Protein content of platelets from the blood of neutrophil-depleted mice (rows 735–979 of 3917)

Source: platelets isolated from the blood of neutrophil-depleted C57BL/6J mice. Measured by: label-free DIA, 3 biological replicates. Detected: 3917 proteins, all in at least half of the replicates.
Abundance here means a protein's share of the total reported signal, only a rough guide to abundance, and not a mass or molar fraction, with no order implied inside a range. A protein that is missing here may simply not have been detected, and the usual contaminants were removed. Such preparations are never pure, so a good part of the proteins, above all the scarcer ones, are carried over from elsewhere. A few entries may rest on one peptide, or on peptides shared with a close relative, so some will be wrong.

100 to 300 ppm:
Abcf1 (ATP-binding cassette sub-family F member 1) [Q6P542]: known location: cytoplasm and nucleus; Abhd11 (sn-1-specific diacylglycerol lipase ABHD11) [Q8K4F5]: known location: mitochondrion; Acaa2 (3-ketoacyl-CoA thiolase, mitochondrial) [Q8BWT1]: known location: mitochondrion; Acot7 (Cytosolic acyl coenzyme A thioester hydrolase) [Q91V12]: known location: cytoplasm and cytosol; Actr1b (Beta-centractin) [Q8R5C5]: known location: cytoplasm and cytoskeleton; Adgrl1 (Adhesion G protein-coupled receptor L1) [Q80TR1]: known location: cell membrane and cell projection; Adhfe1 (Hydroxyacid-oxoacid transhydrogenase, mitochondrial) [Q8R0N6]: known location: mitochondrion; Afg3l2 (Mitochondrial inner membrane m-AAA protease component AFG3L2) [Q8JZQ2]: known location: mitochondrion; Aifm1 (Apoptosis-inducing factor 1, mitochondrial) [Q9Z0X1]: known location: mitochondrion and cytoplasm; Akr1a1 (Aldo-keto reductase family 1 member A1) [Q9JII6]: known location: cytoplasm and cytosol; Aldh3a1 (Aldehyde dehydrogenase, dimeric NADP-preferring) [P47739]: known location: cytoplasm.
Ano6 (Anoctamin-6) [Q6P9J9]: known location: cell membrane; Anp32a (Acidic leucine-rich nuclear phosphoprotein 32 family member A) [O35381]: known location: nucleus and cytoplasm; Anxa4 (Annexin A4) [P97429]: known location: zymogen granule membrane; Ap1s1 (AP-1 complex subunit sigma-1A) [P61967]: known location: Golgi and cytoplasmic vesicle membrane; Ap2a1 (AP-2 complex subunit alpha-1) [P17426]: known location: cell membrane and membrane; Ap2m1 (AP-2 complex subunit mu) [P84091]: known location: cell membrane and membrane; Ap3m1 (AP-3 complex subunit mu-1) [Q9JKC8]: known location: Golgi and cytoplasmic vesicle membrane; Arf5 (ADP-ribosylation factor 5) [P84084]: known location: Golgi and cytoplasm; Arf6 (ADP-ribosylation factor 6) [P62331]: known location: cytoplasm and cytosol; Arhgap45 (Rho GTPase-activating protein 45) [Q3TBD2]: known location: cytoplasm and cell projection; Arhgef7 (Rho guanine nucleotide exchange factor 7) [Q9ES28]: known location: cell junction and focal adhesion.
Arl6ip5 (PRA1 family protein 3) [Q8R5J9]: known location: endoplasmic reticulum and cell membrane; Arl8b (ADP-ribosylation factor-like protein 8B) [Q9CQW2]: known location: late endosome membrane and lysosome; Atl3 (Atlastin-3) [Q91YH5]: known location: endoplasmic reticulum; Atp1b3 (Sodium/potassium-transporting ATPase subunit beta-3) [P97370]: known location: apical cell membrane and basolateral cell membrane; Atp5f1e (ATP synthase F(1) complex subunit epsilon, mitochondrial) [P56382]: known location: mitochondrion; Aup1 (Lipid droplet-regulating VLDL assembly factor AUP1) [P70295]: known location: endoplasmic reticulum and lipid droplet; Bag5 (BAG family molecular chaperone regulator 5) [Q8CI32]; Blmh (Bleomycin hydrolase) [Q8R016]: known location: cytoplasm and cytoplasmic granule; C1ra (Complement C1r-A subcomponent) [Q8CG16]: known location: secreted and cell surface; Cab39 (Calcium-binding protein 39) [Q06138]: known location: cytoplasm; Capza2 (F-actin-capping protein subunit alpha-2) [P47754].
Cavin3 (Caveolae-associated protein 3) [Q91VJ2]: known location: cytoplasm and cytosol; Cbr1 (Carbonyl reductase [NADPH] 1) [P48758]: known location: cytoplasm; Cd44 (CD44 antigen) [P15379]: known location: cell membrane and cell projection; Cdc42 (Cell division control protein 42 homolog) [P60766]: known location: cell membrane and midbody; Cfh (Complement factor H) [P06909]: known location: secreted; Chmp1b2 (Charged multivesicular body protein 1B2) [Q9CQD4]: known location: cytoplasm and cytosol; Chmp2a (Charged multivesicular body protein 2a) [Q9DB34]: known location: late endosome membrane and cytoplasm; Cisd1 (CDGSH iron-sulfur domain-containing protein 1) [Q91WS0]: known location: mitochondrion; Cisd2 (CDGSH iron-sulfur domain-containing protein 2) [Q9CQB5]: known location: endoplasmic reticulum and mitochondrion; Ckap5 (Cytoskeleton-associated protein 5) [A2AGT5]: known location: cytoplasm and cytoskeleton; Copb2 (Coatomer subunit beta') [O55029]: known location: cytoplasm and cytosol.
Copg2 (Coatomer subunit gamma-2) [Q9QXK3]: known location: cytoplasm and cytosol; Cops7a (COP9 signalosome complex subunit 7a) [Q9CZ04]: known location: cytoplasm and nucleus; Cp (Ceruloplasmin) [Q61147]: known location: secreted; Cr1l (Complement component receptor 1-like protein) [Q64735]: known location: membrane; Creld2 (Protein disulfide isomerase Creld2) [Q9CYA0]: known location: endoplasmic reticulum; Csnk2b (Casein kinase II subunit beta) [P67871]: known location: nucleus; Cxcl12 (Stromal cell-derived factor 1) [P40224]: known location: secreted; Cxcl5 (C-X-C motif chemokine 5) [P50228]: known location: secreted; Cyc1 (Cytochrome c1, heme protein, mitochondrial) [Q9D0M3]: known location: mitochondrion; Cyp2b10 (Cytochrome P450 2B10) [P12791]: known location: endoplasmic reticulum and microsome membrane; Cyrib (CYFIP-related Rac1 interactor B) [Q921M7]: known location: membrane and mitochondrion.
Dap (Death-associated protein 1) [Q91XC8]; Ddx1 (ATP-dependent RNA helicase DDX1) [Q91VR5]: known location: nucleus and cytoplasm; Dlgap4 (Disks large-associated protein 4) [B1AZP2]: known location: membrane; Dnaja2 (DnaJ homolog subfamily A member 2) [Q9QYJ0]: known location: membrane; Dnajc3 (DnaJ homolog subfamily C member 3) [Q91YW3]: known location: endoplasmic reticulum; Dnpep (Aspartyl aminopeptidase) [Q9Z2W0]: known location: cytoplasm; Dock8 (Dedicator of cytokinesis protein 8) [Q8C147]: known location: cytoplasm and cell membrane; Dok2 (Docking protein 2) [O70469]; Dpp3 (Dipeptidyl peptidase 3) [Q99KK7]: known location: cytoplasm and cytosol; Dync1i2 (Cytoplasmic dynein 1 intermediate chain 2) [O88487]: known location: cytoplasm and cytoskeleton; Dynll1 (Dynein light chain 1, cytoplasmic) [P63168]: known location: cytoplasm and cytoskeleton.
Dynll2 (Dynein light chain 2, cytoplasmic) [Q9D0M5]: known location: cytoplasm and cytoskeleton; Eci1 (Enoyl-CoA delta isomerase 1, mitochondrial) [P42125]: known location: mitochondrion; Eif3a (Eukaryotic translation initiation factor 3 subunit A) [P23116]: known location: cytoplasm and cytoskeleton; Eif3c (Eukaryotic translation initiation factor 3 subunit C) [Q8R1B4]: known location: cytoplasm; Eif3e (Eukaryotic translation initiation factor 3 subunit E) [P60229]: known location: cytoplasm and nucleus; Eif3i (Eukaryotic translation initiation factor 3 subunit I) [Q9QZD9]: known location: cytoplasm; Eif3l (Eukaryotic translation initiation factor 3 subunit L) [Q8QZY1]: known location: cytoplasm; Eif4b (Eukaryotic translation initiation factor 4B) [Q8BGD9]; Eif4e (Eukaryotic translation initiation factor 4E) [P63073]: known location: cytoplasm and p-body; Eml5 (Echinoderm microtubule-associated protein-like 5) [Q8BQM8]: known location: cytoplasm and cytoskeleton; Endod1 (Endonuclease domain-containing 1 protein) [Q8C522]: known location: secreted.
Erap1 (Endoplasmic reticulum aminopeptidase 1) [Q9EQH2]: known location: endoplasmic reticulum; Exoc6b (Exocyst complex component 6B) [A6H5Z3]; Fabp5 (Fatty acid-binding protein 5) [Q05816]: known location: cytoplasm and nucleus; Fam162a (Protein FAM162A) [Q9D6U8]: known location: mitochondrion; Farsb (Phenylalanine--tRNA ligase beta subunit) [Q9WUA2]: known location: cytoplasm; Fasn (Fatty acid synthase) [P19096]: known location: cytoplasm and melanosome; Fau (Ubiquitin-like FUBI-ribosomal protein eS30 fusion protein) [P62862]: known location: nucleus and cytoplasm; Fhod1 (FH1/FH2 domain-containing protein 1) [Q6P9Q4]: known location: cytoplasm and cytosol; Fkbp2 (Peptidyl-prolyl cis-trans isomerase FKBP2) [P45878]: known location: endoplasmic reticulum; Fkbp3 (Peptidyl-prolyl cis-trans isomerase FKBP3) [Q62446]: known location: nucleus; Fnbp1 (Formin-binding protein 1) [Q80TY0]: known location: cytoplasm and cytoskeleton.
G3bp1 (Ras GTPase-activating protein-binding protein 1) [P97855]: known location: cytoplasm and cytosol; Gart (Trifunctional purine biosynthetic protein adenosine-3) [Q64737]; Gcsam (Germinal center-associated signaling and motility protein) [Q6RFH4]: known location: cytoplasm and cell membrane; Get3 (ATPase GET3) [O54984]: known location: cytoplasm and endoplasmic reticulum; Gltp (Glycolipid transfer protein) [Q9JL62]: known location: cytoplasm; Gna13 (Guanine nucleotide-binding protein subunit alpha-13) [P27601]: known location: membrane and melanosome; Gng5 (Guanine nucleotide-binding protein G(I)/G(S)/G(O) subunit gamma-5) [Q80SZ7]: known location: cell membrane; Gpx1 (Glutathione peroxidase 1) [P11352]: known location: cytoplasm and mitochondrion; Grk6 (G protein-coupled receptor kinase 6) [O70293]: known location: membrane; Gucy1a1 (Guanylate cyclase soluble subunit alpha-1) [Q9ERL9]: known location: cytoplasm; Gys1 (Glycogen [starch] synthase, muscle) [Q9Z1E4].
H2ac4/H2ac6/H2ac7/… (Histone H2A type 1-B) [C0HKE1]: known location: nucleus and chromosome; Hint1 (Adenosine 5'-monophosphoramidase HINT1) [P70349]: known location: cytoplasm and nucleus; Hnrnpa2b1 (Heterogeneous nuclear ribonucleoproteins A2/B1) [O88569]: known location: nucleus and nucleoplasm; Hnrnpk (Heterogeneous nuclear ribonucleoprotein K) [P61979]: known location: cytoplasm and nucleus; Homer3 (Homer protein homolog 3) [Q99JP6]: known location: cytoplasm and postsynaptic density; Hpcal1 (Hippocalcin-like protein 1) [P62748]: known location: membrane; Hsd17b4 (Peroxisomal multifunctional enzyme type 2) [P51660]: known location: peroxisome; Hspa1b/Hspa1a (Heat shock 70 kDa protein 1B) [P17879]: known location: cytoplasm and cytoskeleton; Htra2 (Serine protease HTRA2, mitochondrial) [Q9JIY5]: known location: mitochondrion; Ide (Insulin-degrading enzyme) [Q9JHR7]: known location: cytoplasm and cytosol; Immt (MICOS complex subunit Mic60) [Q8CAQ8]: known location: mitochondrion.
Impa1 (Inositol monophosphatase 1) [O55023]: known location: cytoplasm; Impdh2 (Inosine-5'-monophosphate dehydrogenase 2) [P24547]: known location: cytoplasm and nucleus; Inpp5d (Phosphatidylinositol 3,4,5-trisphosphate 5-phosphatase 1) [Q9ES52]: known location: cytoplasm and cell membrane; Irag1 (Inositol 1,4,5-triphosphate receptor associated 1) [Q9WUX5]: known location: membrane and cytoplasm; Itih1 (Inter-alpha-trypsin inhibitor heavy chain H1) [Q61702]: known location: secreted; Kalrn (Kalirin) [A2CG49]: known location: cytoplasm and cytoskeleton; Kcna3 (Potassium voltage-gated channel subfamily A member 3) [P16390]: known location: cell membrane; Lamtor2 (Ragulator complex protein LAMTOR2) [Q9JHS3]: known location: late endosome membrane and lysosome; Lap3 (Cytosol aminopeptidase) [Q9CPY7]: known location: cytoplasm; Lat (Linker for activation of T-cells family member 1) [O54957]: known location: cell membrane; Lpcat3 (Lysophospholipid acyltransferase 5) [Q91V01]: known location: endoplasmic reticulum.
Lrrc32 (Transforming growth factor beta activator LRRC32) [G3XA59]: known location: cell membrane and cell surface; Lrrc47 (Leucine-rich repeat-containing protein 47) [Q505F5]; Lsm7 (U6 snRNA-associated Sm-like protein LSm7) [Q9CQQ8]: known location: nucleus; Lypla2 (Acyl-protein thioesterase 2) [Q9WTL7]: known location: cytoplasm; Manf (Mesencephalic astrocyte-derived neurotrophic factor) [Q9CXI5]: known location: secreted and endoplasmic reticulum; Map1lc3a/Map1lc3b (Microtubule-associated protein 1 light chain 3 alpha) [Q91VR7]: known location: endomembrane system and cytoplasmic vesicle; Map3k19 (Mitogen-activated protein kinase kinase kinase 19) [E9Q3S4]; Mapk14 (Mitogen-activated protein kinase 14) [P47811]: known location: cytoplasm and nucleus; Mapkapk3 (MAP kinase-activated protein kinase 3) [Q3UMW7]: known location: nucleus and cytoplasm; Mat2a (S-adenosylmethionine synthase isoform type-2) [Q3THS6]; Me2 (NAD-dependent malic enzyme, mitochondrial) [Q99KE1]: known location: mitochondrion.
Mepce (7SK snRNA methylphosphate capping enzyme) [Q8K3A9]: known location: nucleus; Mri1 (Methylthioribose-1-phosphate isomerase) [Q9CQT1]: known location: cytoplasm and nucleus; Mtch2 (Mitochondrial carrier homolog 2) [Q791V5]: known location: mitochondrion; Napa (Alpha-soluble NSF attachment protein) [Q9DB05]: known location: cell membrane; Ndufa2 (NADH dehydrogenase [ubiquinone] 1 alpha subcomplex subunit 2) [Q9CQ75]: known location: mitochondrion; Ndufv1 (NADH dehydrogenase [ubiquinone] flavoprotein 1, mitochondrial) [Q91YT0]: known location: mitochondrion; Nedd4 (E3 ubiquitin-protein ligase NEDD4) [P46935]: known location: cytoplasm and nucleus; Nedd8 (Ubiquitin-like protein NEDD8) [P29595]: known location: nucleus; Nmnat3 (Nicotinamide/nicotinic acid mononucleotide adenylyltransferase 3) [Q99JR6]: known location: mitochondrion; Nsf (Vesicle-fusing ATPase) [P46460]: known location: cytoplasm; Nucb1 (Nucleobindin-1) [Q02819]: known location: Golgi and cytoplasm.
Ola1 (Obg-like ATPase 1) [Q9CZ30]: known location: cytoplasm and nucleus; Otub1 (Ubiquitin thioesterase OTUB1) [Q7TQI3]: known location: cytoplasm; Pcmt1 (Protein-L-isoaspartate(D-aspartate) O-methyltransferase) [P23506]: known location: cytoplasm and cytosol; Pdcd5 (Programmed cell death protein 5) [P56812]; Pdhb (Pyruvate dehydrogenase E1 component subunit beta, mitochondrial) [Q9D051]: known location: mitochondrion; Pfkl (ATP-dependent 6-phosphofructokinase, liver type) [P12382]: known location: cytoplasm; Pgam1 (Phosphoglycerate mutase 1) [Q9DBJ1]; Pglyrp2 (N-acetylmuramoyl-L-alanine amidase) [Q8VCS0]: known location: secreted and membrane; Pgm1 (Phosphoglucomutase-1) [Q9D0F9]: known location: cytoplasm; Phgdh (D-3-phosphoglycerate dehydrogenase) [Q61753]; Pi4ka (Phosphatidylinositol 4-kinase alpha) [E9Q3L2]: known location: cytoplasm and cell membrane.
Pla2g4a (Cytosolic phospholipase A2) [P47713]: known location: cytoplasm and Golgi; Plcb3 (1-phosphatidylinositol 4,5-bisphosphate phosphodiesterase beta-3) [P51432]: known location: cytoplasm and membrane; Plxna4 (Plexin-A4) [Q80UG2]: known location: cell membrane; Pmm2 (Phosphomannomutase 2) [Q9Z2M7]: known location: cytoplasm; Ppp1r18 (Phostensin) [Q8BQ30]: known location: cytoplasm and cytoskeleton; Ppp3ca (Protein phosphatase 3 catalytic subunit alpha) [P63328]: known location: cytoplasm and cell membrane; Prcp (Lysosomal Pro-X carboxypeptidase) [Q7TMR0]: known location: lysosome; Prkca (Protein kinase C alpha type) [P20444]: known location: cytoplasm and cell membrane; Prkcd (Protein kinase C delta type) [P28867]: known location: cytoplasm and perinuclear region; Prkg1 (cGMP-dependent protein kinase 1) [P0C605]: known location: cytoplasm; Prps2 (Ribose-phosphate pyrophosphokinase 2) [Q9CS42].
Psap (Prosaposin) [Q61207]: known location: secreted and lysosome; Psma2 (Proteasome subunit alpha type-2) [P49722]: known location: cytoplasm and nucleus; Psma7 (Proteasome subunit alpha type-7) [Q9Z2U0]: known location: cytoplasm and nucleus; Psmb1 (Proteasome subunit beta type-1) [O09061]: known location: cytoplasm and nucleus; Psmb3 (Proteasome subunit beta type-3) [Q9R1P1]: known location: cytoplasm and nucleus; Psmc2 (26S proteasome regulatory subunit 7) [P46471]: known location: cytoplasm; Psmc3 (26S proteasome regulatory subunit 6A) [O88685]: known location: cytoplasm and nucleus; Psmd1 (26S proteasome non-ATPase regulatory subunit 1) [Q3TXS7]; Psmd14 (26S proteasome non-ATPase regulatory subunit 14) [O35593]; Psmd2 (26S proteasome non-ATPase regulatory subunit 2) [Q8VDM4]; Psmd8 (26S proteasome non-ATPase regulatory subunit 8) [Q9CX56].
Psmf1 (Proteasome inhibitor PI31 subunit) [Q8BHL8]: known location: cytoplasm and endoplasmic reticulum; Ptk2b (Protein-tyrosine kinase 2-beta) [Q9QVP9]: known location: cytoplasm and perinuclear region; Ptpn6 (Tyrosine-protein phosphatase non-receptor type 6) [P29351]: known location: cytoplasm and nucleus; Pygm (Glycogen phosphorylase, muscle form) [Q9WUB3]; Rab22a (Ras-related protein Rab-22A) [P35285]: known location: endosome membrane and cell membrane; Rab2a (Ras-related protein Rab-2A) [P53994]: known location: endoplasmic reticulum and melanosome; Rab5b (Ras-related protein Rab-5B) [P61021]: known location: cell membrane and early endosome membrane; Rap2b (Ras-related protein Rap-2b) [P61226]: known location: recycling endosome membrane; Reep5 (Receptor expression-enhancing protein 5) [Q60870]: known location: endoplasmic reticulum and sarcoplasmic reticulum membrane; Rgs18 (Regulator of G-protein signaling 18) [Q99PG4]: known location: cytoplasm; Rp2 (Protein XRP2) [Q9EPK2]: known location: cell membrane and cell projection.
Rpia (Ribose-5-phosphate isomerase) [P47968]; Rpl26 (Large ribosomal subunit protein uL24) [P61255]: known location: cytoplasm; Rplp2 (Large ribosomal subunit protein P2) [P99027]; Rps16 (Small ribosomal subunit protein uS9) [P14131]: known location: cytoplasm and nucleus; Rps18 (Small ribosomal subunit protein uS13) [P62270]: known location: cytoplasm; Rps21 (Small ribosomal subunit protein eS21) [Q9CQR2]: known location: cytoplasm and cytosol; Rps3 (Small ribosomal subunit protein uS3) [P62908]: known location: cytoplasm and nucleus; Rps3a (Small ribosomal subunit protein eS1) [P97351]: known location: cytoplasm and nucleus; Rragc (Ras-related GTP-binding protein C) [Q99K70]: known location: cytoplasm and nucleus; Rrbp1 (Ribosome-binding protein 1) [Q99PL5]: known location: endoplasmic reticulum; Rtcb (RNA-splicing ligase RtcB homolog) [Q99LF4]: known location: nucleus and cytoplasm.
Rtn4 (Reticulon-4) [Q99P72]: known location: endoplasmic reticulum and cell membrane; Ruvbl2 (RuvB-like 2) [Q9WTM5]: known location: nucleus and nucleoplasm; S100a9 (Protein S100-A9) [P31725]: known location: secreted and cytoplasm; Saa4 (Serum amyloid A-4 protein) [P31532]: known location: secreted; Samm50 (Sorting and assembly machinery component 50 homolog) [Q8BGH2]: known location: mitochondrion and cytoplasm; Scamp1 (Secretory carrier-associated membrane protein 1) [Q8K021]: known location: Golgi and recycling endosome membrane; Scamp5 (Secretory carrier-associated membrane protein 5) [Q9JKD3]: known location: cell membrane and Golgi; Scp2 (Sterol carrier protein 2) [P32020]: known location: cytoplasm and peroxisome; Sec23a (Protein transport protein Sec23A) [Q01405]: known location: cytoplasmic vesicle and copii-coated vesicle membrane; Serpina3k (Serine protease inhibitor A3K) [P07759]: known location: secreted; Serpina3m (Serine protease inhibitor A3M) [Q03734]: known location: secreted.
Sh3gl1 (Endophilin-A2) [Q62419]: known location: cytoplasm and early endosome membrane; Sh3glb1 (Endophilin-B1) [Q9JK48]: known location: cytoplasm and Golgi; Shmt2 (Serine hydroxymethyltransferase, mitochondrial) [Q9CZN7]: known location: mitochondrion and cytoplasm; Skp1 (S-phase kinase-associated protein 1) [Q9WTX5]; Slc25a20 (Mitochondrial carnitine/acylcarnitine carrier protein) [Q9Z2Z6]: known location: mitochondrion; Slc25a24 (Mitochondrial adenyl nucleotide antiporter SLC25A24) [Q8BMD8]: known location: mitochondrion; Slc44a2 (Choline transporter-like protein 2) [Q8BY89]: known location: cell membrane and mitochondrion; Slc66a3 (Solute carrier family 66 member 3) [Q8C6U2]: known location: membrane; Smtn (Smoothelin) [Q921U8]: known location: cytoplasm and cytoskeleton; Snap29 (Synaptosomal-associated protein 29) [Q9ERB0]: known location: cytoplasm and Golgi; Sntb1 (Beta-1-syntrophin) [Q99L88]: known location: cell membrane and sarcolemma.
Snx1 (Sorting nexin-1) [Q9WV80]: known location: endosome membrane and Golgi; Snx12 (Sorting nexin-12) [O70493]: known location: membrane; Snx9 (Sorting nexin-9) [Q91VH2]: known location: cytoplasmic vesicle membrane and cell membrane; Stat1 (Signal transducer and activator of transcription 1) [P42225]: known location: cytoplasm and nucleus; Stk4 (Serine/threonine-protein kinase 4) [Q9JI11]: known location: cytoplasm and nucleus; Suclg1 (Succinate--CoA ligase [ADP/GDP-forming] subunit alpha, mitochondrial) [Q9WUM5]: known location: mitochondrion; Syncrip (Heterogeneous nuclear ribonucleoprotein Q) [Q7TMK9]: known location: nucleus and nucleoplasm; Timm13 (Mitochondrial import inner membrane translocase subunit Tim13) [P62075]: known location: mitochondrion; Tmem43 (Transmembrane protein 43) [Q9DBS1]: known location: endoplasmic reticulum and nucleus; Tnfsf14 (Tumor necrosis factor ligand superfamily member 14) [Q9QYH9]: known location: cell membrane and secreted; Tpp2 (Tripeptidyl-peptidase 2) [Q64514]: known location: cytoplasm and nucleus.
Tsc22d1 (TSC22 domain family protein 1) [P62500]: known location: cytoplasm and nucleus; Tst (Thiosulfate sulfurtransferase) [P52196]: known location: mitochondrion; Txndc9 (Thioredoxin domain-containing protein 9) [Q9CQ79]: known location: cytoplasm and nucleus; Ube2d2 (Ubiquitin-conjugating enzyme E2 D2) [P62838]; Ube2k (Ubiquitin-conjugating enzyme E2 K) [P61087]: known location: cytoplasm; Ube2o ((E3-independent) E2 ubiquitin-conjugating enzyme UBE2O) [Q6ZPJ3]: known location: cytoplasm and nucleus; Ubxn1 (UBX domain-containing protein 1) [Q922Y1]: known location: cytoplasm; Uso1 (General vesicular transport factor p115) [Q9Z1Z0]: known location: cytoplasm and cytosol; Usp24 (Ubiquitin carboxyl-terminal hydrolase 24) [B1AY13]; Vamp5 (Vesicle-associated membrane protein 5) [Q9Z2P8]: known location: cell membrane and endomembrane system; Vapb (Vesicle-associated membrane protein-associated protein B) [Q9QY76]: known location: endoplasmic reticulum.
Vta1 (Vacuolar protein sorting-associated protein VTA1 homolog) [Q9CR26]: known location: cytoplasm and endosome membrane; Wars1 (Tryptophan--tRNA ligase, cytoplasmic) [P32921]: known location: cytoplasm; Yipf5 (Protein YIPF5) [Q9EQQ2]: known location: Golgi and cytoplasmic vesicle.